== HNRNPUL2, Uncharacterized protein, Felis catus [A0ABI7YLJ9] ==

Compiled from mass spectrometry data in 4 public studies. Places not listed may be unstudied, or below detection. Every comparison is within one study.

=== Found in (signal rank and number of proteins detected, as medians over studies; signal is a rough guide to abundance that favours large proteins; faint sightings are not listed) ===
renal cortex | rank 360 of 2600 (1 study)
renal medulla | rank 430 of 2400 (1 study)
brain | rank 900 of 1300 (1 study)
connective tissue | rank 1100 of 1800 (1 study)
oocytes | rank 1500 of 3200 (1 study)